## glcK (Glucokinase) in Bacillus subtilis

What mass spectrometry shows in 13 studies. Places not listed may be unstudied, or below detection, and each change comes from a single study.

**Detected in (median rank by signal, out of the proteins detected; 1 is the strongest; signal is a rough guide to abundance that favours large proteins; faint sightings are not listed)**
* spores and germinating cells	rank 640 of 1500 (1 study)
* cultured cells	rank 700 of 1700 (8 studies, middle half 540 to 950)
* spores	rank 720 of 1500 (2 studies, 590 to 860)
* pellicle biofilm	rank 1000 of 2500 (1 study)

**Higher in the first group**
* subtilin-induced IsaA production (2 h) vs non-induced — crude membrane fraction of Bacillus subtilis 168 carrying pRAG3::isaA grown in LB medium — quantified only in IsaA induced (n=3)
* 75 g/L surfactin (10 min) vs untreated — Bacillus subtilis strain 168 (KM0) cells grown in mineral salt medium — 1.6x (n=3)
* 3% ethanol (60 min) vs untreated — Bacillus subtilis PY79 wild-type cells — 2x (n=3)
* transition phase vs late exponential phase, wild type — Bacillus subtilis 168 cells grown in LB — 1.5x (n=4)

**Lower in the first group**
* 20 h vs 8 h of biofilm growth — pellicle biofilm of Bacillus subtilis NCIB 3610 — 2.1x (n=3)
* 32 h vs 8 h of biofilm growth — pellicle biofilm of Bacillus subtilis NCIB 3610 — 2.4x (n=3)